## Protein content of human Caco-2 colorectal cancer cells pooled across a SARS-CoV-2 infection time course (1 to 290 of 5229)

Caco-2 cells, a human colorectal adenocarcinoma line that takes on features of small-intestinal enterocytes in culture, were infected with SARS-CoV-2 or mock-infected and harvested at 2, 6, 10 and 24 hours. Cells were pulse-labelled with heavy amino acids to mark newly made proteins, digested, tagged with isobaric TMT labels and combined into one multiplex. Protein levels here are estimated by counting identified spectra in that pooled mixture, so they reflect all conditions together rather than any single one.

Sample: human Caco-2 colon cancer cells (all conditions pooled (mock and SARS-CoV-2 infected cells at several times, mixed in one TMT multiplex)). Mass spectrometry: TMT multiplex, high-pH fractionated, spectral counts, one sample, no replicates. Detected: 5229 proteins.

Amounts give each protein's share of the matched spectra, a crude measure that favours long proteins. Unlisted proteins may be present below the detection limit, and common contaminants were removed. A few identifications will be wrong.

1. ACTB, Actin, cytoplasmic 1 [7000 ppm]
2. AHNAK, Neuroblast differentiation-associated protein AHNAK [6700 ppm]
3. KRT8, Keratin, type II cytoskeletal 8 [6600 ppm]
4. MYH9, Myosin-9 [5600 ppm]
5. PLEC, Plectin [5300 ppm]
6. HSPD1, 60 kDa heat shock protein, mitochondrial [4100 ppm]
7. FLNB, Filamin-B [3900 ppm]
8. SPTAN1, Spectrin alpha chain, non-erythrocytic 1 [3900 ppm]
9. KRT18, Keratin, type I cytoskeletal 18 [3700 ppm]
10. DYNC1H1, Cytoplasmic dynein 1 heavy chain 1 [3700 ppm]
11. SPTBN1, Spectrin beta chain, non-erythrocytic 1 [3500 ppm]
12. FLNA, Filamin-A [3400 ppm]
13. HSP90AB1, Heat shock protein HSP 90-beta [3400 ppm]
14. ACTN4, Alpha-actinin-4 [3100 ppm]
15. GAPDH, Glyceraldehyde-3-phosphate dehydrogenase [3100 ppm]
16. HSPA8, Heat shock cognate 71 kDa protein [3000 ppm]
17. PRKDC, DNA-dependent protein kinase catalytic subunit [2800 ppm]
18. FASN, Fatty acid synthase [2800 ppm]
19. TUBB, Tubulin beta chain [2700 ppm]
20. PKM, Pyruvate kinase PKM [2700 ppm]
21. ENO1, Alpha-enolase [2500 ppm]
22. KRT19, Keratin, type I cytoskeletal 19 [2500 ppm]
23. EEF2, Elongation factor 2 [2500 ppm]
24. ANXA2, Annexin A2 [2400 ppm]
25. DSP, Desmoplakin [2400 ppm]
26. CLTC, Clathrin heavy chain 1 [2400 ppm]
27. TUBA1B, Tubulin alpha-1B chain [2300 ppm]
28. PGK1, Phosphoglycerate kinase 1 [2200 ppm]
29. HSP90B1, Endoplasmin [2100 ppm]
30. GSTP1, Glutathione S-transferase P [2100 ppm]
31. HSPA9, Stress-70 protein, mitochondrial [2000 ppm]
32. PPIA, Peptidyl-prolyl cis-trans isomerase A [1900 ppm]
33. IQGAP1, Ras GTPase-activating-like protein IQGAP1 [1900 ppm]
34. HSPA5, Endoplasmic reticulum chaperone BiP [1900 ppm]
35. YWHAE, 14-3-3 protein epsilon [1800 ppm]
36. ALDOA, Fructose-bisphosphate aldolase A [1800 ppm]
37. RRBP1, Ribosome-binding protein 1 [1800 ppm]
38. EEF1A1, Elongation factor 1-alpha 1 [1800 ppm]
39. NCL, Nucleolin [1800 ppm]
40. EZR, Ezrin [1700 ppm]
41. TLN1, Talin-1 [1700 ppm]
42. LMNA, Prelamin-A/C [1700 ppm]
43. CKB, Creatine kinase B-type [1600 ppm]
44. ANXA4, Annexin A4 [1600 ppm]
45. P4HB, Protein disulfide-isomerase [1600 ppm]
46. VIL1, Villin-1 [1600 ppm]
47. LRPPRC, Leucine-rich PPR motif-containing protein, mitochondrial [1500 ppm]
48. ACLY, ATP-citrate synthase [1500 ppm]
49. ATP1A1, Sodium/potassium-transporting ATPase subunit alpha-1 [1500 ppm]
50. HSP90AA1, Heat shock protein HSP 90-alpha [1500 ppm]
51. LDHA, L-lactate dehydrogenase A chain [1400 ppm]
52. XRCC5, X-ray repair cross-complementing protein 5 [1400 ppm]
53. HSPA1A, Heat shock 70 kDa protein 1A [1400 ppm]
54. PDIA3, Protein disulfide-isomerase A3 [1400 ppm]
55. VCP, Transitional endoplasmic reticulum ATPase [1400 ppm]
56. HNRNPM, Heterogeneous nuclear ribonucleoprotein M [1400 ppm]
57. VCL, Vinculin [1400 ppm]
58. LDHB, L-lactate dehydrogenase B chain [1400 ppm]
59. VIM, Vimentin [1400 ppm]
60. NPM1, Nucleophosmin [1400 ppm]
61. H4C1, Histone H4 [1400 ppm]
62. ATP5F1A, ATP synthase F(1) complex subunit alpha, mitochondrial [1400 ppm]
63. GCN1, Stalled ribosome sensor GCN1 [1400 ppm]
64. NUMA1, Nuclear mitotic apparatus protein 1 [1400 ppm]
65. DST, Dystonin [1400 ppm]
66. MYH14, Myosin-14 [1400 ppm]
67. UBA1, Ubiquitin-like modifier-activating enzyme 1 [1400 ppm]
68. XRCC6, X-ray repair cross-complementing protein 6 [1400 ppm]
69. PDIA4, Protein disulfide-isomerase A4 [1300 ppm]
70. HSPA4, Heat shock 70 kDa protein 4 [1300 ppm]
71. PPL, Periplakin [1300 ppm]
72. PRDX1, Peroxiredoxin-1 [1300 ppm]
73. TKT, Transketolase [1300 ppm]
74. CCT8, T-complex protein 1 subunit theta [1300 ppm]
75. IDH1, Isocitrate dehydrogenase [NADP] cytoplasmic [1300 ppm]
76. CPS1, Carbamoyl-phosphate synthase [ammonia], mitochondrial [1300 ppm]
77. EPPK1, Epiplakin [1200 ppm]
78. MAP4, Microtubule-associated protein 4 [1200 ppm]
79. GANAB, Neutral alpha-glucosidase AB [1200 ppm]
80. H2BC11, Histone H2B type 1-J [1200 ppm]
81. SNRNP200, U5 small nuclear ribonucleoprotein 200 kDa helicase [1200 ppm]
82. ATP5F1B, ATP synthase F(1) complex subunit beta, mitochondrial [1200 ppm]
83. MYOF, Myoferlin [1200 ppm]
84. PRPF8, Pre-mRNA-processing-splicing factor 8 [1200 ppm]
85. HNRNPA2B1, Heterogeneous nuclear ribonucleoproteins A2/B1 [1200 ppm]
86. STIP1, Stress-induced-phosphoprotein 1 [1200 ppm]
87. HNRNPK, Heterogeneous nuclear ribonucleoprotein K [1200 ppm]
88. ALDH1A1, Aldehyde dehydrogenase 1A1 [1100 ppm]
89. GFPT1, Glutamine--fructose-6-phosphate aminotransferase [isomerizing] 1 [1100 ppm]
90. EIF3A, Eukaryotic translation initiation factor 3 subunit A [1100 ppm]
91. CCT5, T-complex protein 1 subunit epsilon [1100 ppm]
92. EPRS1, Bifunctional glutamate/proline--tRNA ligase [1100 ppm]
93. LMNB1, Lamin-B1 [1100 ppm]
94. GPI, Glucose-6-phosphate isomerase [1100 ppm]
95. HNRNPU, Heterogeneous nuclear ribonucleoprotein U [1100 ppm]
96. TPR, Nucleoprotein TPR [1100 ppm]
97. TPM4, Tropomyosin alpha-4 chain [1100 ppm]
98. EIF4A1, Eukaryotic initiation factor 4A-I [1100 ppm]
99. KRT20, Keratin, type I cytoskeletal 20 [1000 ppm]
100. CTNNA1, Catenin alpha-1 [1000 ppm]
101. CANX, Calnexin [1000 ppm]
102. ATIC, Bifunctional purine biosynthesis protein ATIC [1000 ppm]
103. SND1, Staphylococcal nuclease domain-containing protein 1 [1000 ppm]
104. CFL1, Cofilin-1 [1000 ppm]
105. TPI1, Triosephosphate isomerase [1000 ppm]
106. DHX9, ATP-dependent RNA helicase A [1000 ppm]
107. VDAC1, Non-selective voltage-gated ion channel VDAC1 [1000 ppm]
108. RANBP2, E3 SUMO-protein ligase RanBP2 [1000 ppm]
109. EEF1G, Elongation factor 1-gamma [1000 ppm]
110. WDR1, WD repeat-containing protein 1 [1000 ppm]
111. MTHFD1, C-1-tetrahydrofolate synthase, cytoplasmic [1000 ppm]
112. NONO, Non-POU domain-containing octamer-binding protein [1000 ppm]
113. FABP1, Fatty acid-binding protein, liver [1000 ppm]
114. CAD, Multifunctional protein CAD [1000 ppm]
115. HDLBP, Vigilin [1000 ppm]
116. CSE1L, Exportin-2 [980 ppm]
117. PLS3, Plastin-3 [980 ppm]
118. KIF5B, Kinesin-1 heavy chain [980 ppm]
119. SLC25A5, ADP/ATP translocase 2 [980 ppm]
120. PRDX6, Peroxiredoxin-6 [970 ppm]
121. TUFM, Elongation factor Tu, mitochondrial [970 ppm]
122. MDH2, Malate dehydrogenase, mitochondrial [960 ppm]
123. TCP1, T-complex protein 1 subunit alpha [950 ppm]
124. CCT3, T-complex protein 1 subunit gamma [950 ppm]
125. AHCY, Adenosylhomocysteinase [940 ppm]
126. MYO6, Unconventional myosin-VI [930 ppm]
127. TOP1, DNA topoisomerase 1 [930 ppm]
128. COPA, Coatomer subunit alpha [930 ppm]
129. KRT7, Keratin, type II cytoskeletal 7 [930 ppm]
130. UGGT1, UDP-glucose:glycoprotein glucosyltransferase 1 [920 ppm]
131. LIMA1, LIM domain and actin-binding protein 1 [920 ppm]
132. HADHA, Trifunctional enzyme subunit alpha, mitochondrial [920 ppm]
133. TCOF1, Treacle protein [900 ppm]
134. YWHAZ, 14-3-3 protein zeta/delta [890 ppm]
135. PDCD6IP, Programmed cell death 6-interacting protein [890 ppm]
136. CCT2, T-complex protein 1 subunit beta [890 ppm]
137. JUP, Junction plakoglobin [890 ppm]
138. CGN, Cingulin [890 ppm]
139. CALR, Calreticulin [890 ppm]
140. DPP4, Dipeptidyl peptidase 4 [880 ppm]
141. LMO7, LIM domain only protein 7 [880 ppm]
142. PFN1, Profilin-1 [880 ppm]
143. SF3B1, Splicing factor 3B subunit 1 [870 ppm]
144. GDI2, Rab GDP dissociation inhibitor beta [870 ppm]
145. UGDH, UDP-glucose 6-dehydrogenase [860 ppm]
146. YWHAG, 14-3-3 protein gamma [860 ppm]
147. RPS3, Small ribosomal subunit protein uS3 [860 ppm]
148. ILF3, Interleukin enhancer-binding factor 3 [860 ppm]
149. HNRNPC, Heterogeneous nuclear ribonucleoproteins C1/C2 [860 ppm]
150. IMMT, MICOS complex subunit MIC60 [860 ppm]
151. UGP2, UTP--glucose-1-phosphate uridylyltransferase [850 ppm]
152. RPN1, Dolichyl-diphosphooligosaccharide--protein glycosyltransferase subunit 1 [840 ppm]
153. PCBP1, Poly(rC)-binding protein 1 [840 ppm]
154. PARP1, Poly [ADP-ribose] polymerase 1 [840 ppm]
155. KPNB1, Importin subunit beta-1 [840 ppm]
156. HNRNPA3, Heterogeneous nuclear ribonucleoprotein A3 [840 ppm]
157. PABPC1, Polyadenylate-binding protein 1 [840 ppm]
158. EIF4G1, Eukaryotic translation initiation factor 4 gamma 1 [830 ppm]
159. SLC3A2, Amino acid transporter heavy chain SLC3A2 [830 ppm]
160. SERBP1, SERPINE1 mRNA-binding protein 1 [830 ppm]
161. CCT6A, T-complex protein 1 subunit zeta [830 ppm]
162. GLUD1, Glutamate dehydrogenase 1, mitochondrial [820 ppm]
163. SFPQ, Splicing factor, proline- and glutamine-rich [810 ppm]
164. MATR3, Matrin-3 [810 ppm]
165. SMC1A, Structural maintenance of chromosomes protein 1A [810 ppm]
166. DDX3X, ATP-dependent RNA helicase DDX3X [810 ppm]
167. KTN1, Kinectin [810 ppm]
168. EEF1D, Elongation factor 1-delta [810 ppm]
169. MYH10, Myosin-10 [810 ppm]
170. CCT7, T-complex protein 1 subunit eta [810 ppm]
171. FKBP4, Peptidyl-prolyl cis-trans isomerase FKBP4 [800 ppm]
172. TRIM28, Transcription intermediary factor 1-beta [800 ppm]
173. PA2G4, Proliferation-associated protein 2G4 [800 ppm]
174. LGALS3, Galectin-3 [800 ppm]
175. CTTN, Src substrate cortactin [790 ppm]
176. RPL4, Large ribosomal subunit protein uL4 [790 ppm]
177. TAGLN2, Transgelin-2 [790 ppm]
178. HUWE1, E3 ubiquitin-protein ligase HUWE1 [790 ppm]
179. HYOU1, Hypoxia up-regulated protein 1 [780 ppm]
180. AARS1, Alanine--tRNA ligase, cytoplasmic [780 ppm]
181. CKAP5, Cytoskeleton-associated protein 5 [780 ppm]
182. EEA1, Early endosome antigen 1 [780 ppm]
183. RPS27A, Ubiquitin-ribosomal protein eS31 fusion protein [780 ppm]
184. RPS3A, Small ribosomal subunit protein eS1 [780 ppm]
185. DIAPH1, Protein diaphanous homolog 1 [780 ppm]
186. UBR4, E3 ubiquitin-protein ligase UBR4 [770 ppm]
187. CCT4, T-complex protein 1 subunit delta [770 ppm]
188. DDX17, Probable ATP-dependent RNA helicase DDX17 [770 ppm]
189. ACTN1, Alpha-actinin-1 [760 ppm]
190. NPEPPS, Puromycin-sensitive aminopeptidase [760 ppm]
191. DHX15, ATP-dependent RNA helicase DHX15 [750 ppm]
192. ATP2A2, Sarcoplasmic/endoplasmic reticulum calcium ATPase 2 [750 ppm]
193. HNRNPH1, Heterogeneous nuclear ribonucleoprotein H [750 ppm]
194. HNRNPL, Heterogeneous nuclear ribonucleoprotein L [750 ppm]
195. H1-3, Histone H1.3 [750 ppm]
196. SUCLG2, Succinate--CoA ligase [GDP-forming] subunit beta, mitochondrial [740 ppm]
197. RPL3, Large ribosomal subunit protein uL3 [740 ppm]
198. HSPE1, 10 kDa heat shock protein, mitochondrial [740 ppm]
199. PSMD1, 26S proteasome non-ATPase regulatory subunit 1 [730 ppm]
200. TFRC, Transferrin receptor protein 1 [730 ppm]
201. USP14, Ubiquitin carboxyl-terminal hydrolase 14 [730 ppm]
202. ANXA3, Annexin A3 [720 ppm]
203. PSMD2, 26S proteasome non-ATPase regulatory subunit 2 [720 ppm]
204. ACAA2, 3-ketoacyl-CoA thiolase, mitochondrial [720 ppm]
205. DDB1, DNA damage-binding protein 1 [720 ppm]
206. SUPT16H, FACT complex subunit SPT16 [720 ppm]
207. IARS1, Isoleucine--tRNA ligase, cytoplasmic [720 ppm]
208. LAP3, Cytosol aminopeptidase [720 ppm]
209. RACK1, Small ribosomal subunit protein RACK1 [720 ppm]
210. PYGL, Glycogen phosphorylase, liver form [720 ppm]
211. CAND1, Cullin-associated NEDD8-dissociated protein 1 [720 ppm]
212. CAP1, Adenylyl cyclase-associated protein 1 [710 ppm]
213. MKI67, Proliferation marker protein Ki-67 [710 ppm]
214. ROCK2, Rho-associated protein kinase 2 [710 ppm]
215. SERPINH1, Serpin H1 [710 ppm]
216. RAB1A, Ras-related protein Rab-1A [710 ppm]
217. KHSRP, Far upstream element-binding protein 2 [700 ppm]
218. IGF2BP1, Insulin-like growth factor 2 mRNA-binding protein 1 [700 ppm]
219. GSTA1, Glutathione S-transferase A1 [690 ppm]
220. QARS1, Glutamine--tRNA ligase [690 ppm]
221. NHERF1, Na(+)/H(+) exchange regulatory cofactor NHE-RF1 [690 ppm]
222. ACTA2, Actin, aortic smooth muscle [690 ppm]
223. MACF1, Microtubule-actin cross-linking factor 1, isoforms 1/2/3/4/5 [690 ppm]
224. IQGAP2, Ras GTPase-activating-like protein IQGAP2 [690 ppm]
225. HADHB, Trifunctional enzyme subunit beta, mitochondrial [690 ppm]
226. GOLGB1, Golgin subfamily B member 1 [690 ppm]
227. IPO5, Importin-5 [690 ppm]
228. CTNND1, Catenin delta-1 [690 ppm]
229. VPS35, Vacuolar protein sorting-associated protein 35 [690 ppm]
230. NASP, Nuclear autoantigenic sperm protein [690 ppm]
231. TJP1, Tight junction protein 1 [690 ppm]
232. HNRNPUL2, Heterogeneous nuclear ribonucleoprotein U-like protein 2 [680 ppm]
233. PGAM1, Phosphoglycerate mutase 1 [680 ppm]
234. RBMX, RNA-binding motif protein, X chromosome [670 ppm]
235. PPIB, Peptidyl-prolyl cis-trans isomerase B [670 ppm]
236. COPB2, Coatomer subunit beta' [670 ppm]
237. PRKCSH, Glucosidase 2 subunit beta [670 ppm]
238. RPL5, Large ribosomal subunit protein uL18 [670 ppm]
239. GART, Trifunctional purine biosynthetic protein adenosine-3 [670 ppm]
240. NME2, Nucleoside diphosphate kinase B [670 ppm]
241. H3-3A, Histone H3.3 [670 ppm]
242. RPS5, Small ribosomal subunit protein uS7 [670 ppm]
243. HNRNPR, Heterogeneous nuclear ribonucleoprotein R [670 ppm]
244. YARS1, Tyrosine--tRNA ligase, cytoplasmic [670 ppm]
245. KARS1, Lysine--tRNA ligase [660 ppm]
246. AP1B1, AP-1 complex subunit beta-1 [660 ppm]
247. HSD17B4, Peroxisomal multifunctional enzyme type 2 [660 ppm]
248. COPB1, Coatomer subunit beta [660 ppm]
249. PDIA6, Protein disulfide-isomerase A6 [660 ppm]
250. DARS1, Aspartate--tRNA ligase, cytoplasmic [660 ppm]
251. SF3B3, Splicing factor 3B subunit 3 [650 ppm]
252. SSB, Lupus La protein [650 ppm]
253. SPAG9, C-Jun-amino-terminal kinase-interacting protein 4 [640 ppm]
254. XPO1, Exportin-1 [640 ppm]
255. DDX21, Nucleolar RNA helicase 2 [640 ppm]
256. EIF5B, Eukaryotic translation initiation factor 5B [640 ppm]
257. ACO2, Aconitate hydratase, mitochondrial [640 ppm]
258. H2AX, Histone H2AX [640 ppm]
259. ANXA6, Annexin A6 [640 ppm]
260. EIF5A, Eukaryotic translation initiation factor 5A-1 [630 ppm]
261. RNPEP, Aminopeptidase B [630 ppm]
262. ACADVL, Very long-chain specific acyl-CoA dehydrogenase, mitochondrial [630 ppm]
263. ALDH18A1, Delta-1-pyrroline-5-carboxylate synthase [630 ppm]
264. MYO1B, Unconventional myosin-Ib [630 ppm]
265. MCM3, DNA replication licensing factor MCM3 [630 ppm]
266. TARS1, Threonine--tRNA ligase 1, cytoplasmic [630 ppm]
267. EFTUD2, 116 kDa U5 small nuclear ribonucleoprotein component [620 ppm]
268. MCM6, DNA replication licensing factor MCM6 [620 ppm]
269. PPP2R1A, Serine/threonine-protein phosphatase 2A 65 kDa regulatory subunit A alpha isoform [620 ppm]
270. GOT2, Aspartate aminotransferase, mitochondrial [620 ppm]
271. HNRNPA1, Heterogeneous nuclear ribonucleoprotein A1 [620 ppm]
272. MYL12B, Myosin regulatory light chain 12B [620 ppm]
273. CLIC1, Chloride intracellular channel protein 1 [610 ppm]
274. ABCB1, ATP-dependent translocase ABCB1 [610 ppm]
275. UBE2V1, Ubiquitin-conjugating enzyme E2 variant 1 [610 ppm]
276. RAD50, DNA repair protein RAD50 [610 ppm]
277. GPD2, Glycerol-3-phosphate dehydrogenase, mitochondrial [610 ppm]
278. ACACA, Acetyl-CoA carboxylase 1 [610 ppm]
279. GTF2I, General transcription factor II-I [610 ppm]
280. SLC25A3, Solute carrier family 25 member 3 [610 ppm]
281. RPS4X, Small ribosomal subunit protein eS4, X isoform [610 ppm]
282. ST13, Hsc70-interacting protein [610 ppm]
283. MCM2, DNA replication licensing factor MCM2 [610 ppm]
284. ANXA5, Annexin A5 [610 ppm]
285. RPS2, Small ribosomal subunit protein uS5 [600 ppm]
286. SMC3, Structural maintenance of chromosomes protein 3 [600 ppm]
287. EIF2S2, Eukaryotic translation initiation factor 2 subunit 2 [600 ppm]
288. CKAP4, Cytoskeleton-associated protein 4 [600 ppm]
289. AKR1C1, Aldo-keto reductase family 1 member C1 [600 ppm]
290. RPL22, Large ribosomal subunit protein eL22 [600 ppm]

Simple epithelial keratins 8, 18 and 19, villin-1 and annexin A4 rank near the top, consistent with the intestinal epithelial character of Caco-2 cells. Spectral counting favours very large proteins, which helps explain the high placing of AHNAK, plectin, spectrins and the dynein heavy chain. Values are each protein's share of all counted spectra, so they show relative representation rather than absolute amounts. Viral proteins are not part of this list.